## Protein content of wild-type domestic pig heart [1-150 of 904]

Whole heart tissue was taken from wild-type domestic pigs. They were the controls in a study of pigs lacking the growth hormone receptor, and their proteins were measured by label-free mass spectrometry.

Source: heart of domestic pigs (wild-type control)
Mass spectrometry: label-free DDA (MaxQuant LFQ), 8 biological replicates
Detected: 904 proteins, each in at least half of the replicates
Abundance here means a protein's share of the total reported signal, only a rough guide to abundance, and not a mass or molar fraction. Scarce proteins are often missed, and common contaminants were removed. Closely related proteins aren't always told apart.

{"Rank": 1, "Gene or accession": "MYH7", "Protein": "Myosin-7", "Share (ppm)": 280000}
{"Rank": 2, "Gene or accession": "ACTA1", "Protein": "Actin, alpha skeletal muscle", "Share (ppm)": 89000}
{"Rank": 3, "Gene or accession": "XP_020931560.1", "Protein": "titin", "Share (ppm)": 53000}
{"Rank": 4, "Gene or accession": "NP_001265702.1", "Protein": "myosin light chain 3", "Share (ppm)": 33000}
{"Rank": 5, "Gene or accession": "HBB", "Protein": "Hemoglobin subunit beta", "Share (ppm)": 24000}
{"Rank": 6, "Gene or accession": "XP_001929445.4", "Protein": "ATP synthase subunit beta, mitochondrial", "Share (ppm)": 22000}
{"Rank": 7, "Gene or accession": "ALB", "Protein": "Albumin", "Share (ppm)": 22000}
{"Rank": 8, "Gene or accession": "MB", "Protein": "Myoglobin", "Share (ppm)": 20000}
{"Rank": 9, "Gene or accession": "XP_005670706.1", "Protein": "myosin regulatory light chain 2, ventricular/cardiac muscle isoform isoform X1", "Share (ppm)": 18000}
{"Rank": 10, "Gene or accession": "XP_020939594.1", "Protein": "tropomyosin alpha-1 chain isoform X2", "Share (ppm)": 18000}
{"Rank": 11, "Gene or accession": "XP_020942626.1", "Protein": "hemoglobin subunit alpha-like", "Share (ppm)": 17000}
{"Rank": 12, "Gene or accession": "NP_001230595.1", "Protein": "alpha-actinin-2", "Share (ppm)": 17000}
{"Rank": 13, "Gene or accession": "CKM", "Protein": "Creatine kinase M-type", "Share (ppm)": 16000}
{"Rank": 14, "Gene or accession": "ATP5F1A", "Protein": "ATP synthase F(1) complex subunit alpha, mitochondrial", "Share (ppm)": 14000}
{"Rank": 15, "Gene or accession": "XP_020940878.1", "Protein": "myosin-binding protein C, cardiac-type isoform X5", "Share (ppm)": 12000}
{"Rank": 16, "Gene or accession": "NP_001231082.1", "Protein": "malate dehydrogenase, mitochondrial", "Share (ppm)": 10000}
{"Rank": 17, "Gene or accession": "NP_001340771.1", "Protein": "troponin T, cardiac muscle isoform 2", "Share (ppm)": 9100}
{"Rank": 18, "Gene or accession": "DES", "Protein": "Desmin", "Share (ppm)": 9000}
{"Rank": 19, "Gene or accession": "GAPDH", "Protein": "Glyceraldehyde-3-phosphate dehydrogenase", "Share (ppm)": 8600}
{"Rank": 20, "Gene or accession": "ACO2", "Protein": "Aconitate hydratase, mitochondrial", "Share (ppm)": 7200}
{"Rank": 21, "Gene or accession": "XP_003133393.1", "Protein": "ADP/ATP translocase 1", "Share (ppm)": 6600}
{"Rank": 22, "Gene or accession": "TNNC1", "Protein": "Troponin C, slow skeletal and cardiac muscles", "Share (ppm)": 6100}
{"Rank": 23, "Gene or accession": "LDHB", "Protein": "L-lactate dehydrogenase B chain", "Share (ppm)": 6000}
{"Rank": 24, "Gene or accession": "NP_001157479.1", "Protein": "isocitrate dehydrogenase", "Share (ppm)": 5400}
{"Rank": 25, "Gene or accession": "ATP2A2", "Protein": "Sarcoplasmic/endoplasmic reticulum calcium ATPase 2", "Share (ppm)": 5200}
{"Rank": 26, "Gene or accession": "XP_020937947.1", "Protein": "creatine kinase S-type, mitochondrial isoform X1", "Share (ppm)": 4700}
{"Rank": 27, "Gene or accession": "XP_020948843.1", "Protein": "troponin I, cardiac muscle isoform X2", "Share (ppm)": 4500}
{"Rank": 28, "Gene or accession": "XP_020931561.1", "Protein": "myomesin-2", "Share (ppm)": 4400}
{"Rank": 29, "Gene or accession": "XP_001926664.3", "Protein": "cytochrome b-c1 complex subunit 1, mitochondrial isoform X4", "Share (ppm)": 4200}
{"Rank": 30, "Gene or accession": "XP_003134748.1", "Protein": "filamin-C isoform X6", "Share (ppm)": 3800}
{"Rank": 31, "Gene or accession": "XP_020943663.1", "Protein": "fructose-bisphosphate aldolase A isoform X4", "Share (ppm)": 3600}
{"Rank": 32, "Gene or accession": "XP_005657482.2", "Protein": "LIM domain-binding protein 3", "Share (ppm)": 3500}
{"Rank": 33, "Gene or accession": "XP_003124603.3", "Protein": "cytochrome b-c1 complex subunit 2, mitochondrial", "Share (ppm)": 3500}
{"Rank": 34, "Gene or accession": "GOT2", "Protein": "Aspartate aminotransferase, mitochondrial", "Share (ppm)": 3500}
{"Rank": 35, "Gene or accession": "NP_001231582.1", "Protein": "serotransferrin precursor", "Share (ppm)": 3300}
{"Rank": 36, "Gene or accession": "XP_005665357.1", "Protein": "myomesin-1 isoform X1", "Share (ppm)": 3200}
{"Rank": 37, "Gene or accession": "XP_020954782.1", "Protein": "pyruvate kinase PKM isoform X7", "Share (ppm)": 3000}
{"Rank": 38, "Gene or accession": "HADHA", "Protein": "Trifunctional enzyme subunit alpha, mitochondrial", "Share (ppm)": 2900}
{"Rank": 39, "Gene or accession": "XP_020931400.1", "Protein": "collagen alpha-3(VI) chain", "Share (ppm)": 2900}
{"Rank": 40, "Gene or accession": "MDH1", "Protein": "Malate dehydrogenase, cytoplasmic", "Share (ppm)": 2600}
{"Rank": 41, "Gene or accession": "XP_020934123.1", "Protein": "", "Share (ppm)": 2500}
{"Rank": 42, "Gene or accession": "ENO3", "Protein": "Beta-enolase", "Share (ppm)": 2400}
{"Rank": 43, "Gene or accession": "CYCS", "Protein": "Cytochrome c", "Share (ppm)": 2400}
{"Rank": 44, "Gene or accession": "NP_001172101.1", "Protein": "ubiquinol-cytochrome c reductase binding protein", "Share (ppm)": 2300}
{"Rank": 45, "Gene or accession": "NP_001157984.1", "Protein": "phosphate carrier protein, mitochondrial", "Share (ppm)": 2300}
{"Rank": 46, "Gene or accession": "XP_005666204.1", "Protein": "cytochrome c oxidase subunit 5A, mitochondrial", "Share (ppm)": 2200}
{"Rank": 47, "Gene or accession": "NP_001163988.1", "Protein": "actin, alpha cardiac muscle 1", "Share (ppm)": 2200}
{"Rank": 48, "Gene or accession": "NP_001231327.1", "Protein": "pyruvate dehydrogenase E1 component subunit beta, mitochondrial", "Share (ppm)": 2200}
{"Rank": 49, "Gene or accession": "GOT1", "Protein": "Aspartate aminotransferase, cytoplasmic", "Share (ppm)": 2100}
{"Rank": 50, "Gene or accession": "CS", "Protein": "Citrate synthase, mitochondrial", "Share (ppm)": 2100}
{"Rank": 51, "Gene or accession": "XP_020922814.1", "Protein": "collagen alpha-1(I) chain isoform X3", "Share (ppm)": 2100}
{"Rank": 52, "Gene or accession": "XP_005660265.1", "Protein": "tropomyosin beta chain isoform X3", "Share (ppm)": 2000}
{"Rank": 53, "Gene or accession": "XP_020949365.1", "Protein": "cytochrome c oxidase subunit 4 isoform 1, mitochondrial", "Share (ppm)": 2000}
{"Rank": 54, "Gene or accession": "XP_020950939.1", "Protein": "alpha-enolase isoform X2", "Share (ppm)": 2000}
{"Rank": 55, "Gene or accession": "XP_020934718.1", "Protein": "2-oxoglutarate dehydrogenase, mitochondrial isoform X1", "Share (ppm)": 2000}
{"Rank": 56, "Gene or accession": "XP_020957412.1", "Protein": "PDZ and LIM domain protein 5 isoform X7", "Share (ppm)": 2000}
{"Rank": 57, "Gene or accession": "HADH", "Protein": "Hydroxyacyl-coenzyme A dehydrogenase, mitochondrial", "Share (ppm)": 1900}
{"Rank": 58, "Gene or accession": "SDHA", "Protein": "Succinate dehydrogenase [ubiquinone] flavoprotein subunit, mitochondrial", "Share (ppm)": 1900}
{"Rank": 59, "Gene or accession": "XP_013849361.2", "Protein": "spectrin alpha chain, non-erythrocytic 1", "Share (ppm)": 1800}
{"Rank": 60, "Gene or accession": "XP_005672173.1", "Protein": "NADH-ubiquinone oxidoreductase 75 kDa subunit, mitochondrial", "Share (ppm)": 1800}
{"Rank": 61, "Gene or accession": "NP_001038058.1", "Protein": "myozenin-2", "Share (ppm)": 1800}
{"Rank": 62, "Gene or accession": "XP_020942363.1", "Protein": "sarcalumenin isoform X3", "Share (ppm)": 1700}
{"Rank": 63, "Gene or accession": "CRYAB", "Protein": "Alpha-crystallin B chain", "Share (ppm)": 1700}
{"Rank": 64, "Gene or accession": "NP_001335901.1", "Protein": "trifunctional enzyme subunit beta, mitochondrial", "Share (ppm)": 1600}
{"Rank": 65, "Gene or accession": "FABP3", "Protein": "Fatty acid-binding protein, heart", "Share (ppm)": 1600}
{"Rank": 66, "Gene or accession": "XP_020920663.1", "Protein": "ATP synthase subunit gamma, mitochondrial isoform X3", "Share (ppm)": 1600}
{"Rank": 67, "Gene or accession": "XP_020932660.1", "Protein": "NAD(P) transhydrogenase, mitochondrial isoform X1", "Share (ppm)": 1600}
{"Rank": 68, "Gene or accession": "MT-CO2", "Protein": "Cytochrome c oxidase subunit 2", "Share (ppm)": 1600}
{"Rank": 69, "Gene or accession": "ATP5PO", "Protein": "ATP synthase peripheral stalk subunit OSCP, mitochondrial", "Share (ppm)": 1600}
{"Rank": 70, "Gene or accession": "XP_020933911.1", "Protein": "glycogen phosphorylase, brain form", "Share (ppm)": 1500}
{"Rank": 71, "Gene or accession": "TPI1", "Protein": "Triosephosphate isomerase", "Share (ppm)": 1500}
{"Rank": 72, "Gene or accession": "ACTB", "Protein": "Actin, cytoplasmic 1", "Share (ppm)": 1500}
{"Rank": 73, "Gene or accession": "HSPB1", "Protein": "Heat shock protein beta-1", "Share (ppm)": 1500}
{"Rank": 74, "Gene or accession": "NP_999292.2", "Protein": "superoxide dismutase", "Share (ppm)": 1500}
{"Rank": 75, "Gene or accession": "XP_020951144.1", "Protein": "basement membrane-specific heparan sulfate proteoglycan core protein isoform X6", "Share (ppm)": 1500}
{"Rank": 76, "Gene or accession": "XP_020921753.1", "Protein": "ATP synthase subunit d, mitochondrial isoform X2", "Share (ppm)": 1500}
{"Rank": 77, "Gene or accession": "NP_001161110.1", "Protein": "3-ketoacyl-CoA thiolase, mitochondrial", "Share (ppm)": 1400}
{"Rank": 78, "Gene or accession": "NP_001230248.1", "Protein": "immunoglobulin lambda-like polypeptide 5 precursor", "Share (ppm)": 1400}
{"Rank": 79, "Gene or accession": "NP_001241645.1", "Protein": "60 kDa heat shock protein, mitochondrial", "Share (ppm)": 1400}
{"Rank": 80, "Gene or accession": "NP_001231332.1", "Protein": "electron transfer flavoprotein subunit alpha, mitochondrial", "Share (ppm)": 1400}
{"Rank": 81, "Gene or accession": "VCL", "Protein": "Vinculin", "Share (ppm)": 1400}
{"Rank": 82, "Gene or accession": "P62802", "Protein": "Histone H4", "Share (ppm)": 1400}
{"Rank": 83, "Gene or accession": "XP_020946047.1", "Protein": "plectin isoform X24", "Share (ppm)": 1400}
{"Rank": 84, "Gene or accession": "DLD", "Protein": "Dihydrolipoyl dehydrogenase, mitochondrial", "Share (ppm)": 1400}
{"Rank": 85, "Gene or accession": "XP_005663429.1", "Protein": "tropomyosin alpha-3 chain isoform X13", "Share (ppm)": 1400}
{"Rank": 86, "Gene or accession": "XP_003123039.1", "Protein": "ATP synthase subunit delta, mitochondrial", "Share (ppm)": 1300}
{"Rank": 87, "Gene or accession": "XP_005655336.1", "Protein": "very long-chain specific acyl-CoA dehydrogenase, mitochondrial isoform X3", "Share (ppm)": 1300}
{"Rank": 88, "Gene or accession": "NP_001177104.1", "Protein": "enoyl-CoA hydratase, mitochondrial", "Share (ppm)": 1300}
{"Rank": 89, "Gene or accession": "VDAC2", "Protein": "Non-selective voltage-gated ion channel VDAC2", "Share (ppm)": 1300}
{"Rank": 90, "Gene or accession": "NP_001230836.1", "Protein": "heat shock cognate 71 kDa protein", "Share (ppm)": 1300}
{"Rank": 91, "Gene or accession": "DLST", "Protein": "Dihydrolipoyllysine-residue succinyltransferase component of 2-oxoglutarate dehydrogenase complex, mitochondrial", "Share (ppm)": 1200}
{"Rank": 92, "Gene or accession": "NP_001165839.1", "Protein": "cysteine and glycine-rich protein 3", "Share (ppm)": 1200}
{"Rank": 93, "Gene or accession": "XP_020920609.1", "Protein": "nebulette isoform X2", "Share (ppm)": 1200}
{"Rank": 94, "Gene or accession": "XP_020933437.1", "Protein": "elongation factor 1-alpha 2", "Share (ppm)": 1200}
{"Rank": 95, "Gene or accession": "XP_003360292.2", "Protein": "pyruvate dehydrogenase E1 component subunit alpha, somatic form, mitochondrial", "Share (ppm)": 1200}
{"Rank": 96, "Gene or accession": "XP_003127050.1", "Protein": "cytochrome b-c1 complex subunit Rieske, mitochondrial", "Share (ppm)": 1200}
{"Rank": 97, "Gene or accession": "XP_020951192.1", "Protein": "myomesin-3 isoform X1", "Share (ppm)": 1200}
{"Rank": 98, "Gene or accession": "ACADL", "Protein": "Long-chain specific acyl-CoA dehydrogenase, mitochondrial", "Share (ppm)": 1100}
{"Rank": 99, "Gene or accession": "XP_020943881.1", "Protein": "spectrin beta chain, non-erythrocytic 1 isoform X1", "Share (ppm)": 1100}
{"Rank": 100, "Gene or accession": "XP_020942776.1", "Protein": "four and a half LIM domains protein 2", "Share (ppm)": 1000}
{"Rank": 101, "Gene or accession": "XP_003125491.1", "Protein": "cytochrome c1, heme protein, mitochondrial", "Share (ppm)": 990}
{"Rank": 102, "Gene or accession": "XP_005664555.1", "Protein": "cytochrome c oxidase subunit 6B1 isoform X1", "Share (ppm)": 990}
{"Rank": 103, "Gene or accession": "VDAC1", "Protein": "Non-selective voltage-gated ion channel VDAC1", "Share (ppm)": 990}
{"Rank": 104, "Gene or accession": "FH", "Protein": "Fumarate hydratase, mitochondrial", "Share (ppm)": 960}
{"Rank": 105, "Gene or accession": "XP_003355931.2", "Protein": "alpha-actinin-4 isoform X3", "Share (ppm)": 940}
{"Rank": 106, "Gene or accession": "XP_003122486.1", "Protein": "NADH dehydrogenase", "Share (ppm)": 940}
{"Rank": 107, "Gene or accession": "ETFB", "Protein": "Electron transfer flavoprotein subunit beta", "Share (ppm)": 930}
{"Rank": 108, "Gene or accession": "XP_003359054.1", "Protein": "ES1 protein homolog, mitochondrial", "Share (ppm)": 930}
{"Rank": 109, "Gene or accession": "XP_003135174.1", "Protein": "3-hydroxyacyl-CoA dehydrogenase type-2 isoform X2", "Share (ppm)": 910}
{"Rank": 110, "Gene or accession": "XP_003122400.2", "Protein": "tubulin beta-4B chain", "Share (ppm)": 910}
{"Rank": 111, "Gene or accession": "XP_003355292.1", "Protein": "ATP synthase F(0) complex subunit B1, mitochondrial", "Share (ppm)": 900}
{"Rank": 112, "Gene or accession": "GPI", "Protein": "Glucose-6-phosphate isomerase", "Share (ppm)": 880}
{"Rank": 113, "Gene or accession": "UBA52/UBC", "Protein": "Ubiquitin-ribosomal protein eL40 fusion protein", "Share (ppm)": 870}
{"Rank": 114, "Gene or accession": "XP_013849669.2", "Protein": "neuroblast differentiation-associated protein AHNAK", "Share (ppm)": 870}
{"Rank": 115, "Gene or accession": "NP_999159.1", "Protein": "dihydrolipoyllysine-residue acetyltransferase component of pyruvate dehydrogenase complex, mitochondrial precursor", "Share (ppm)": 850}
{"Rank": 116, "Gene or accession": "XP_020945467.1", "Protein": "protein S100-A1 isoform X2", "Share (ppm)": 850}
{"Rank": 117, "Gene or accession": "XP_020923210.1", "Protein": "14-3-3 protein epsilon isoform X1", "Share (ppm)": 850}
{"Rank": 118, "Gene or accession": "XP_020927108.1", "Protein": "ATP synthase-coupling factor 6, mitochondrial", "Share (ppm)": 850}
{"Rank": 119, "Gene or accession": "XP_020934104.1", "Protein": "phosphoglycerate mutase 2 isoform X1", "Share (ppm)": 840}
{"Rank": 120, "Gene or accession": "XP_020935134.1", "Protein": "apoptosis-inducing factor 1, mitochondrial isoform X1", "Share (ppm)": 840}
{"Rank": 121, "Gene or accession": "PGK1", "Protein": "Phosphoglycerate kinase 1", "Share (ppm)": 830}
{"Rank": 122, "Gene or accession": "XP_020942944.1", "Protein": "MICOS complex subunit MIC60 isoform X5", "Share (ppm)": 820}
{"Rank": 123, "Gene or accession": "XP_003124563.3", "Protein": "elongation factor Tu, mitochondrial", "Share (ppm)": 820}
{"Rank": 124, "Gene or accession": "XP_020955153.1", "Protein": "acyl-coenzyme A thioesterase 1-like", "Share (ppm)": 820}
{"Rank": 125, "Gene or accession": "IDH3A", "Protein": "Isocitrate dehydrogenase [NAD] subunit alpha, mitochondrial", "Share (ppm)": 800}
{"Rank": 126, "Gene or accession": "XP_020926755.1", "Protein": "collagen alpha-1(VI) chain", "Share (ppm)": 790}
{"Rank": 127, "Gene or accession": "NP_001258644.1", "Protein": "laminin subunit gamma-1 precursor", "Share (ppm)": 740}
{"Rank": 128, "Gene or accession": "XP_020938158.1", "Protein": "collagen alpha-2(VI) chain", "Share (ppm)": 730}
{"Rank": 129, "Gene or accession": "COX5B", "Protein": "Cytochrome c oxidase subunit 5B, mitochondrial", "Share (ppm)": 730}
{"Rank": 130, "Gene or accession": "XP_020944105.1", "Protein": "prelamin-A/C isoform X1", "Share (ppm)": 720}
{"Rank": 131, "Gene or accession": "PFKM", "Protein": "ATP-dependent 6-phosphofructokinase, muscle type", "Share (ppm)": 720}
{"Rank": 132, "Gene or accession": "XP_020921244.1", "Protein": "succinate--CoA ligase", "Share (ppm)": 710}
{"Rank": 133, "Gene or accession": "NP_998993.1", "Protein": "IgG heavy chain precursor", "Share (ppm)": 710}
{"Rank": 134, "Gene or accession": "ANXA2", "Protein": "Annexin A2", "Share (ppm)": 680}
{"Rank": 135, "Gene or accession": "XP_003129051.1", "Protein": "electron transfer flavoprotein-ubiquinone oxidoreductase, mitochondrial isoform X1", "Share (ppm)": 680}
{"Rank": 136, "Gene or accession": "DHRS4", "Protein": "Dehydrogenase/reductase SDR family member 4", "Share (ppm)": 680}
{"Rank": 137, "Gene or accession": "XP_020931225.1", "Protein": "sorbin and SH3 domain-containing protein 2 isoform X3", "Share (ppm)": 670}
{"Rank": 138, "Gene or accession": "NP_001231460.1", "Protein": "thioredoxin-dependent peroxide reductase, mitochondrial", "Share (ppm)": 670}
{"Rank": 139, "Gene or accession": "HSP90AA1", "Protein": "Heat shock protein HSP 90-alpha", "Share (ppm)": 660}
{"Rank": 140, "Gene or accession": "XP_020937308.1", "Protein": "cysteine-rich protein 2 isoform X2", "Share (ppm)": 660}
{"Rank": 141, "Gene or accession": "XP_003132938.1", "Protein": "phosphatidylethanolamine-binding protein 1 isoform X1", "Share (ppm)": 650}
{"Rank": 142, "Gene or accession": "XP_020948035.1", "Protein": "alpha-2-macroglobulin isoform X2", "Share (ppm)": 630}
{"Rank": 143, "Gene or accession": "NP_001038040.1", "Protein": "isocitrate dehydrogenase", "Share (ppm)": 620}
{"Rank": 144, "Gene or accession": "XP_020931181.1", "Protein": "calcium-binding mitochondrial carrier protein Aralar1 isoform X4", "Share (ppm)": 610}
{"Rank": 145, "Gene or accession": "VIM", "Protein": "Vimentin", "Share (ppm)": 610}
{"Rank": 146, "Gene or accession": "XP_020942457.1", "Protein": "NADH dehydrogenase", "Share (ppm)": 610}
{"Rank": 147, "Gene or accession": "XP_005667358.1", "Protein": "acetyl-CoA acetyltransferase, mitochondrial isoform X1", "Share (ppm)": 610}
{"Rank": 148, "Gene or accession": "XP_020940122.1", "Protein": "laminin subunit alpha-2", "Share (ppm)": 600}
{"Rank": 149, "Gene or accession": "XP_003127107.1", "Protein": "heat shock protein beta-6", "Share (ppm)": 590}
{"Rank": 150, "Gene or accession": "XP_020930365.1", "Protein": "long-chain-fatty-acid--CoA ligase 1 isoform X1", "Share (ppm)": 590}

Sarcomere proteins lead the list, including beta-myosin heavy chain (MYH7), the ventricular light chains, cardiac troponins and titin, followed by enzymes of mitochondrial energy metabolism and creatine kinases, as expected for a highly oxidative muscle. Hemoglobin, albumin and serotransferrin come from blood held in the tissue. Skeletal alpha-actin ranks above cardiac alpha-actin, which may partly reflect how peptides shared between these near-identical actins were assigned.